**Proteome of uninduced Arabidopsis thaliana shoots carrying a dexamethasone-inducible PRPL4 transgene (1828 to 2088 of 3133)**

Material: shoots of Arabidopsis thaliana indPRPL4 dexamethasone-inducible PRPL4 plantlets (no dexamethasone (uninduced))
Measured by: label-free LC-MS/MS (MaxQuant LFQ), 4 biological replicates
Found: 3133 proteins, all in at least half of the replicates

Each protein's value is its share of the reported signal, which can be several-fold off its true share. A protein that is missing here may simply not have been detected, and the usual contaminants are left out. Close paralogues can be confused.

| gene or accession | description | amount (ppm) | detected in |
| --- | --- | --- | --- |
| AT3G04830 | Protein prenylyltransferase superfamily protein | 39 | 4/4 |
| LTA3 | Dihydrolipoyllysine-residue acetyltransferase component 1 of pyruvate dehydrogenase complex, mitochondrial | 39 | 4/4 |
| AT5G17530 | phosphoglucosamine mutase family protein | 38 | 4/4 |
| PIP | Proline iminopeptidase | 38 | 4/4 |
| XTH24 | Xyloglucan endotransglucosylase/hydrolase protein 24 | 38 | 4/4 |
| PURA1 | Transcription factor Pur-alpha 1 | 38 | 4/4 |
| AT3G12670.1 | CTP synthase family protein | 38 | 3/4 |
| UBP14 | Ubiquitin carboxyl-terminal hydrolase 14 | 38 | 4/4 |
| PGL3 | 6-phosphogluconolactonase 3, chloroplastic | 38 | 4/4 |
| PYRD | Riboflavin biosynthesis protein PYRD, chloroplastic | 38 | 4/4 |
| ASD1 | Alpha-L-arabinofuranosidase 1 | 38 | 4/4 |
| ndhJ | NAD(P)H-quinone oxidoreductase subunit J, chloroplastic | 38 | 4/4 |
| BIG | Auxin transport protein BIG | 38 | 4/4 |
| At5g42850 | Thioredoxin-like protein Clot | 38 | 4/4 |
| PDK | [Pyruvate dehydrogenase (acetyl-transferring)] kinase, mitochondrial | 38 | 4/4 |
| S-ACP-DES5 | Stearoyl-[acyl-carrier-protein] 9-desaturase 5, chloroplastic | 38 | 4/4 |
| AT3G12915.1 | Ribosomal protein S5/Elongation factor G/III/V family protein | 38 | 4/4 |
| PECT1 | Ethanolamine-phosphate cytidylyltransferase | 38 | 4/4 |
| YLMG1-1 | YlmG homolog protein 1-1, chloroplastic | 37 | 4/4 |
| SUFE1 | SufE-like protein 1, chloroplastic/mitochondrial | 37 | 4/4 |
| ACLB-2 | ATP-citrate synthase beta chain protein 2 | 37 | 4/4 |
| AT1G10590 | Nucleic acid-binding, OB-fold-like protein | 37 | 4/4 |
| VAMP711 | Vesicle-associated membrane protein 711 | 37 | 4/4 |
| CAT1 | Catalase-1 | 37 | 4/4 |
| FAH | Fumarylacetoacetase | 37 | 4/4 |
| SAMC1 | S-adenosylmethionine carrier 1, chloroplastic/mitochondrial | 37 | 4/4 |
| At5g23890 | LOCATED IN: mitochondrion, chloroplast thylakoid membrane, chloroplast, plastid, chloroplast envelope | 37 | 4/4 |
| FACT | Fatty alcohol:caffeoyl-CoA acyltransferase | 37 | 4/4 |
| PAA2 | Proteasome subunit alpha type-6-B | 37 | 4/4 |
| CSN3 | COP9 signalosome complex subunit 3 | 37 | 4/4 |
| At2g33255 | Haloacid dehalogenase-like hydrolase domain-containing protein At2g33255 | 37 | 4/4 |
| At2g21960 | unknown protein | 37 | 4/4 |
| CML12 | Calmodulin-like protein 12 | 37 | 4/4 |
| TL20.3 | Thylakoid lumenal protein TL20.3, chloroplastic | 37 | 4/4 |
| AOC1 | Allene oxide cyclase 1, chloroplastic | 37 | 4/4 |
| MVD1 | Diphosphomevalonate decarboxylase MVD1, peroxisomal | 37 | 4/4 |
| ISPE | 4-diphosphocytidyl-2-C-methyl-D-erythritol kinase, chloroplastic | 37 | 4/4 |
| UGT74C1 | UDP-glycosyltransferase 74C1 | 37 | 4/4 |
| At1g20050 | Probable 3-beta-hydroxysteroid-Delta(8),Delta(7)-isomerase | 37 | 4/4 |
| DRP3A | Dynamin-related protein 3A | 37 | 4/4 |
| MIC60 | MICOS complex subunit MIC60, mitochondrial | 37 | 4/4 |
| RPN9B | 26S proteasome non-ATPase regulatory subunit 13 homolog B | 37 | 4/4 |
| At3g53560 | Tetratricopeptide repeat (TPR)-like superfamily protein | 37 | 4/4 |
| ACT11 | Actin-11 | 36 | 4/4 |
| At5g59250 | D-xylose-proton symporter-like 3, chloroplastic | 36 | 4/4 |
| RABA2A | Ras-related protein RABA2a | 36 | 4/4 |
| At5g63680 | Pyruvate kinase family protein | 36 | 4/4 |
| At5g46070 | Guanylate-binding family protein | 36 | 4/4 |
| At1g67680 | SRP72 RNA-binding domain | 36 | 4/4 |
| AT1G29350 | Kinase-related protein of unknown function (DUF1296) | 36 | 4/4 |
| ELF5A-3 | Eukaryotic translation initiation factor 5A-3 | 36 | 4/4 |
| PGDH3 | D-3-phosphoglycerate dehydrogenase 3, chloroplastic | 36 | 4/4 |
| VHA-B2 | V-type proton ATPase subunit B2 | 36 | 4/4 |
| AT2G34560 | P-loop containing nucleoside triphosphate hydrolases superfamily protein | 36 | 4/4 |
| AT1G21350 | Thioredoxin superfamily protein | 36 | 4/4 |
| TOM2AH2 | Tetraspanin-18 | 36 | 4/4 |
| KIN2 | Stress-induced protein KIN2 | 36 | 4/4 |
| FTIP4/FTIP3 | FT-interacting protein 4 | 36 | 4/4 |
| RPL34B | Large ribosomal subunit protein eL34y | 36 | 4/4 |
| CPK5/CPK6 | Calcium-dependent protein kinase 5 | 35 | 4/4 |
| At5g51010 | Rubredoxin-like superfamily protein | 35 | 4/4 |
| At1g04850 | ubiquitin-associated (UBA)/TS-N domain-containing protein | 35 | 4/4 |
| RBP45A | Polyadenylate-binding protein RBP45A | 35 | 4/4 |
| At2g34160 | Uncharacterized protein At2g34160 | 35 | 4/4 |
| RPP1B | Large ribosomal subunit protein P1z | 35 | 4/4 |
| SSL9 | Protein STRICTOSIDINE SYNTHASE-LIKE 9 | 35 | 4/4 |
| At3g17940 | Galactose mutarotase-like superfamily protein | 35 | 4/4 |
| BSK7 | Serine/threonine-protein kinase BSK7 | 35 | 3/4 |
| HST | Shikimate O-hydroxycinnamoyltransferase | 35 | 4/4 |
| DRG1/DRG2 | Developmentally-regulated G-protein 1 | 35 | 4/4 |
| At1g18060 | unknown protein | 35 | 4/4 |
| STT3A | Dolichyl-diphosphooligosaccharide--protein glycosyltransferase subunit STT3A | 35 | 4/4 |
| AKR4C10 | Aldo-keto reductase family 4 member C10 | 35 | 4/4 |
| At3g20790 | NAD(P)-binding Rossmann-fold superfamily protein | 35 | 4/4 |
| APK1 | Adenylyl-sulfate kinase 1, chloroplastic | 35 | 4/4 |
| AP2M | AP-2 complex subunit mu | 35 | 4/4 |
| DDB1A | DNA damage-binding protein 1a | 35 | 4/4 |
| RPL30B | Large ribosomal subunit protein eL30y | 35 | 3/4 |
| FKBP15-2 | Peptidyl-prolyl cis-trans isomerase FKBP15-2 | 35 | 3/4 |
| ARA1 | L-arabinokinase | 35 | 4/4 |
| At2g33845 | Nucleic acid-binding, OB-fold-like protein | 35 | 4/4 |
| AT3G50590.1 | Transducin/WD40 repeat-like superfamily protein | 35 | 4/4 |
| RPL14A | Large ribosomal subunit protein eL14z | 35 | 3/4 |
| PFP-BETA2 | Pyrophosphate--fructose 6-phosphate 1-phosphotransferase subunit beta 2 | 35 | 4/4 |
| GRXS17 | Monothiol glutaredoxin-S17 | 35 | 4/4 |
| AT1G52730 | Transducin/WD40 repeat-like superfamily protein | 35 | 4/4 |
| SBE2.1 | 1,4-alpha-glucan-branching enzyme 2-1, chloroplastic/amyloplastic | 35 | 4/4 |
| At4g13360 | 3-hydroxyisobutyryl-CoA hydrolase-like protein 3, mitochondrial | 35 | 4/4 |
| At3g06035 | Uncharacterized GPI-anchored protein At3g06035 | 35 | 3/4 |
| CAND1 | Cullin-associated NEDD8-dissociated protein 1 | 35 | 4/4 |
| ACX3 | Acyl-coenzyme A oxidase 3, peroxisomal | 35 | 4/4 |
| At5g52970 | Thylakoid lumenal 15.0 kDa protein 2, chloroplastic | 34 | 4/4 |
| ASA1 | Anthranilate synthase alpha subunit 1, chloroplastic | 34 | 4/4 |
| CHL | Chloroplastic lipocalin | 34 | 4/4 |
| CAD1 | Probable cinnamyl alcohol dehydrogenase 1 | 34 | 4/4 |
| ENODL14 | Early nodulin-like protein 14 | 34 | 4/4 |
| CYB561A | Transmembrane ascorbate ferrireductase 1 | 34 | 3/4 |
| CER26 | Protein ECERIFERUM 26 | 34 | 4/4 |
| UGD3 | UDP-glucose 6-dehydrogenase 3 | 34 | 4/4 |
| 4CL1 | 4-coumarate--CoA ligase 1 | 34 | 4/4 |
| AT1G03230.1 | Eukaryotic aspartyl protease family protein | 34 | 4/4 |
| SAR1A | Small COPII coat GTPase SAR1A | 34 | 4/4 |
| At1g50380 | Prolyl oligopeptidase family protein | 34 | 4/4 |
| GSDA | Guanosine deaminase | 34 | 4/4 |
| rpoC1 | DNA-directed RNA polymerase subunit beta' | 34 | 4/4 |
| JAL22 | Jacalin-related lectin 22 | 34 | 4/4 |
| AT3G07480.1 | 2Fe-2S ferredoxin-like superfamily protein | 34 | 4/4 |
| HLB1 | Protein HLB1 | 34 | 4/4 |
| ABC1K3 | Protein ACTIVITY OF BC1 COMPLEX KINASE 3, chloroplastic | 34 | 4/4 |
| GLUTRBP | Glutamyl-tRNA reductase-binding protein, chloroplastic | 33 | 4/4 |
| At1g31730 | AP-4 complex subunit epsilon | 33 | 4/4 |
| VTI11 | Vesicle transport v-SNARE 11 | 33 | 4/4 |
| ND5 | NADH-ubiquinone oxidoreductase chain 5 | 33 | 3/4 |
| HIR2 | Hypersensitive-induced response protein 2 | 33 | 4/4 |
| CITRX | Thioredoxin-like protein CITRX, chloroplastic | 33 | 4/4 |
| AT1G67350 | unknown protein | 33 | 4/4 |
| At5g10460 | Haloacid dehalogenase-like hydrolase (HAD) superfamily protein | 33 | 4/4 |
| AT5G20140 | SOUL heme-binding family protein | 33 | 4/4 |
| At1g12800 | Nucleic acid-binding, OB-fold-like protein | 33 | 4/4 |
| AT5G35430.1 | Tetratricopeptide repeat (TPR)-like superfamily protein | 33 | 4/4 |
| PSRP5 | Large ribosomal subunit protein cL37 | 33 | 4/4 |
| At1g77060 | Carboxyvinyl-carboxyphosphonate phosphorylmutase, chloroplastic | 33 | 3/4 |
| At4g12980 | Cytochrome b561 and DOMON domain-containing protein At4g12980 | 33 | 4/4 |
| At5g66090 | unknown protein | 33 | 4/4 |
| AT5G08160 | serine/threonine protein kinase 3 | 33 | 4/4 |
| TSA1 | TSK-associating protein 1 | 33 | 4/4 |
| SCPL34 | Serine carboxypeptidase-like 34 | 33 | 4/4 |
| MFL1 | Protein MITOFERRINLIKE 1, chloroplastic | 33 | 4/4 |
| CXE5 | Probable carboxylesterase 5 | 33 | 4/4 |
| RPL18C | Large ribosomal subunit protein eL18x | 32 | 4/4 |
| At4g36750 | Probable NAD(P)H dehydrogenase (quinone) FQR1-like 2 | 32 | 4/4 |
| CCS | Copper chaperone for superoxide dismutase, chloroplastic/cytosolic | 32 | 4/4 |
| AT4G00860.1 | Protein of unknown function (DUF1138) | 32 | 4/4 |
| P5CSB | Delta-1-pyrroline-5-carboxylate synthase B | 32 | 4/4 |
| At2g25830 | Probable transcriptional regulatory protein At2g25830 | 32 | 3/4 |
| SMD1B/SMD1A | Small nuclear ribonucleoprotein SmD1b | 32 | 4/4 |
| SEC24B | Protein transport protein SEC24 B | 32 | 4/4 |
| LYM1 | LysM domain-containing GPI-anchored protein 1 | 32 | 4/4 |
| CSP1 | Cold shock protein 1 | 32 | 4/4 |
| ND2 | NADH-ubiquinone oxidoreductase chain 2 | 32 | 4/4 |
| AT5G42090.1 | Lung seven transmembrane receptor family protein | 32 | 4/4 |
| YKT61 | VAMP-like protein YKT61 | 32 | 4/4 |
| SPS2 | Solanesyl diphosphate synthase 2, chloroplastic | 32 | 4/4 |
| At5g48960 | HAD-superfamily hydrolase, subfamily IG, 5-nucleotidase | 32 | 4/4 |
| PIP2-2 | Aquaporin PIP2-2 | 32 | 4/4 |
| TMN8 | Transmembrane 9 superfamily member 8 | 32 | 4/4 |
| BXL4 | Beta-D-xylosidase 4 | 32 | 4/4 |
| At1g43560 | Thioredoxin Y2, chloroplastic | 32 | 4/4 |
| FIP1 | GEM-like protein 1 | 32 | 4/4 |
| BIG3 | Brefeldin A-inhibited guanine nucleotide-exchange protein 3 | 32 | 4/4 |
| SYCO | Cysteine--tRNA ligase, chloroplastic/mitochondrial | 31 | 4/4 |
| At4g13200 | Uncharacterized protein At4g13200, chloroplastic | 31 | 4/4 |
| SSU3 | 3-isopropylmalate dehydratase small subunit 3 | 31 | 4/4 |
| AT4G37550 | Acetamidase/Formamidase family protein | 31 | 4/4 |
| SEC10a | Exocyst complex component SEC10a | 31 | 4/4 |
| HPCA1 | Leucine-rich repeat receptor protein kinase HPCA1 | 31 | 4/4 |
| PROC1 | Pyrroline-5-carboxylate reductase | 31 | 4/4 |
| CSP4 | Cold shock domain-containing protein 4 | 31 | 4/4 |
| EIF(ISO)4G2 | Eukaryotic translation initiation factor isoform 4G-2 | 31 | 4/4 |
| MPC3/MPC2 | Mitochondrial pyruvate carrier 3 | 31 | 4/4 |
| At5g11770 | NADH dehydrogenase [ubiquinone] iron-sulfur protein 7, mitochondrial | 31 | 4/4 |
| SLY1 | SEC1 family transport protein SLY1 | 31 | 4/4 |
| AT5G62350.1 | Plant invertase/pectin methylesterase inhibitor superfamily protein | 31 | 4/4 |
| SKL2 | Probable inactive shikimate kinase like 2, chloroplastic | 31 | 4/4 |
| SCPL25 | Serine carboxypeptidase-like 25 | 31 | 4/4 |
| RABA1A | Ras-related protein RABA1a | 31 | 4/4 |
| AP4M | AP-4 complex subunit mu | 31 | 4/4 |
| AT2G23820 | Metal-dependent phosphohydrolase | 31 | 4/4 |
| PER33 | Peroxidase 33 | 31 | 4/4 |
| PUX10 | Plant UBX domain-containing protein 10 | 31 | 4/4 |
| At2g31490 | unknown protein | 31 | 4/4 |
| ALY1 | THO complex subunit 4A | 31 | 4/4 |
| IPP2 | Isopentenyl-diphosphate Delta-isomerase II, chloroplastic | 31 | 4/4 |
| DPE1 | 4-alpha-glucanotransferase DPE1, chloroplastic/amyloplastic | 31 | 4/4 |
| At3g04650 | FAD/NAD(P)-binding oxidoreductase family protein | 31 | 4/4 |
| SEC13B | Protein transport protein SEC13 homolog B | 31 | 4/4 |
| At3g19340 | Protein of unknown function (DUF3754) | 31 | 3/4 |
| EIF(ISO)4E | Eukaryotic translation initiation factor isoform 4E | 31 | 4/4 |
| HISN2 | Histidine biosynthesis bifunctional protein hisIE, chloroplastic | 31 | 4/4 |
| HSBP | Heat shock factor-binding protein | 31 | 4/4 |
| At5g24710 | Transducin/WD40 repeat-like superfamily protein | 31 | 4/4 |
| TIC20-II | Protein TIC 20-II, chloroplastic | 31 | 4/4 |
| At2g36145 | unknown protein | 31 | 4/4 |
| PNSB5 | Photosynthetic NDH subunit of subcomplex B 5, chloroplastic | 30 | 4/4 |
| PTI11 | PTI1-like tyrosine-protein kinase 1 | 30 | 4/4 |
| IMPA4 | Importin subunit alpha-4 | 30 | 4/4 |
| MORF2 | Multiple organellar RNA editing factor 2, chloroplastic | 30 | 4/4 |
| PYR1 | Abscisic acid receptor PYR1 | 30 | 4/4 |
| ATR2 | NADPH--cytochrome P450 reductase 2 | 30 | 4/4 |
| FKBP19 | Peptidyl-prolyl cis-trans isomerase FKBP19, chloroplastic | 30 | 4/4 |
| PLSP1 | Chloroplast processing peptidase | 30 | 4/4 |
| BGLU42 | Beta-glucosidase 42 | 30 | 4/4 |
| SYP22 | Syntaxin-22 | 30 | 4/4 |
| AT4G36190 | Serine carboxypeptidase S28 family protein | 30 | 4/4 |
| LTL1 | GDSL esterase/lipase LTL1 | 30 | 4/4 |
| CYP19-3 | Peptidyl-prolyl cis-trans isomerase CYP19-3 | 30 | 4/4 |
| NUDT7 | Nudix hydrolase 7 | 30 | 4/4 |
| LOG8 | Cytokinin riboside 5'-monophosphate phosphoribohydrolase LOG8 | 30 | 4/4 |
| JMJ30 | Lysine-specific demethylase JMJ30 | 30 | 4/4 |
| PPD1 | PsbP domain-containing protein 1, chloroplastic | 30 | 4/4 |
| KAT5 | 3-ketoacyl-CoA thiolase 5, peroxisomal | 30 | 4/4 |
| At3g07670 | Rubisco methyltransferase family protein | 30 | 4/4 |
| At3g16530 | Lectin-like protein At3g16530 | 30 | 4/4 |
| EXPA1 | Expansin-A1 | 30 | 3/4 |
| CLC-A | Chloride channel protein CLC-a | 30 | 4/4 |
| PSP | Phosphoserine phosphatase, chloroplastic | 30 | 4/4 |
| AT2G36410 | Family of unknown function (DUF662) | 29 | 4/4 |
| VIK | Serine/threonine-protein kinase VIK | 29 | 4/4 |
| ABCC1 | ABC transporter C family member 1 | 29 | 4/4 |
| EIF6-2 | Eukaryotic translation initiation factor 6-2 | 29 | 4/4 |
| At4g28740 | FUNCTIONS IN: molecular_function unknown | 29 | 4/4 |
| AT3G18035.1 | winged-helix DNA-binding transcription factor family protein | 29 | 4/4 |
| At4g28780 | GDSL esterase/lipase At4g28780 | 29 | 4/4 |
| At3g15980 | Coatomer subunit beta'-3 | 29 | 4/4 |
| At3g16850 | Pectin lyase-like superfamily protein | 29 | 4/4 |
| SHM2 | Serine hydroxymethyltransferase 2, mitochondrial | 29 | 4/4 |
| At2g44310 | Calcium-binding EF-hand family protein | 29 | 4/4 |
| CYP28 | Peptidyl-prolyl cis-trans isomerase CYP28, chloroplastic | 29 | 4/4 |
| ALDH3I1 | Aldehyde dehydrogenase family 3 member I1, chloroplastic | 29 | 4/4 |
| GSTT1 | Glutathione S-transferase T1 | 29 | 4/4 |
| LUT2 | Lycopene epsilon cyclase, chloroplastic | 29 | 4/4 |
| FAHD1 | Oxaloacetate tautomerase FAHD1, mitochondrial | 29 | 4/4 |
| FAX1 | Protein FATTY ACID EXPORT 1, chloroplastic | 29 | 4/4 |
| FLK | Flowering locus K homology domain | 29 | 4/4 |
| DJ1F | DJ-1 protein homolog F | 28 | 4/4 |
| At2g45300 | 3-phosphoshikimate 1-carboxyvinyltransferase, chloroplastic | 28 | 4/4 |
| At3g28220 | TRAF-like family protein | 28 | 4/4 |
| ENODL19 | Early nodulin-like protein 19 | 28 | 4/4 |
| AT2G47640 | Small nuclear ribonucleoprotein family protein | 28 | 4/4 |
| PTEN2A | Phosphatidylinositol 3,4,5-trisphosphate 3-phosphatase and protein-tyrosine-phosphatase PTEN2A | 28 | 4/4 |
| SQD2 | Sulfoquinovosyl transferase SQD2 | 28 | 4/4 |
| At5g07340 | Calnexin homolog 2 | 28 | 4/4 |
| CLH1 | Chlorophyllase-1 | 28 | 4/4 |
| LTD | Protein LHCP TRANSLOCATION DEFECT | 28 | 4/4 |
| 4CLL7 | 4-coumarate--CoA ligase-like 7 | 28 | 4/4 |
| RPL9D | Large ribosomal subunit protein uL6x | 28 | 4/4 |
| CRK10/CRK34 | Cysteine-rich receptor-like protein kinase 10 | 28 | 4/4 |
| WHY3 | Single-stranded DNA-binding protein WHY3, chloroplastic | 28 | 4/4 |
| UGT79B2/UGT79B3 | UDP-glycosyltransferase 79B2 | 28 | 4/4 |
| LGALDH | L-galactose dehydrogenase | 28 | 4/4 |
| AT2G33600 | NAD(P)-binding Rossmann-fold superfamily protein | 28 | 4/4 |
| VPS32.2 | Vacuolar protein sorting-associated protein 32 homolog 2 | 28 | 4/4 |
| At1g15730 | Cobalamin biosynthesis CobW-like protein | 28 | 4/4 |
| APG | GDSL esterase/lipase APG | 28 | 4/4 |
| MFP2 | Peroxisomal fatty acid beta-oxidation multifunctional protein MFP2 | 28 | 4/4 |
| MRS2-11 | Magnesium transporter MRS2-11, chloroplastic | 28 | 4/4 |
| TUBG1/TUBG2 | Tubulin gamma-1 chain | 28 | 4/4 |
| AGD9 | Probable ADP-ribosylation factor GTPase-activating protein AGD9 | 28 | 4/4 |
| AK1 | Aspartokinase 1, chloroplastic | 27 | 3/4 |
| GAMMACA1 | Gamma carbonic anhydrase 1, mitochondrial | 27 | 4/4 |
| LACS8 | Long chain acyl-CoA synthetase 8 | 27 | 4/4 |
| TOPP2/TOPP5 | Serine/threonine-protein phosphatase PP1 isozyme 2 | 27 | 4/4 |
| PP2A2/PP2A1/PP2A5 | Serine/threonine-protein phosphatase PP2A-2 catalytic subunit | 27 | 4/4 |
| RIN1 | RuvB-like protein 1 | 27 | 4/4 |
| rpoC2 | DNA-directed RNA polymerase subunit beta'' | 27 | 4/4 |
| SBT3.13 | Subtilisin-like protease SBT3.13 | 27 | 4/4 |
| At3g51140 | Protein of unknown function (DUF3353) | 27 | 4/4 |
| TIC56 | Protein TIC 56, chloroplastic | 27 | 4/4 |
| AT5G21060 | Glyceraldehyde-3-phosphate dehydrogenase-like family protein | 27 | 4/4 |
| CATHB3 | Cathepsin B-like protease 3 | 27 | 4/4 |
| FAP3 | Fatty-acid-binding protein 3, chloroplastic | 27 | 4/4 |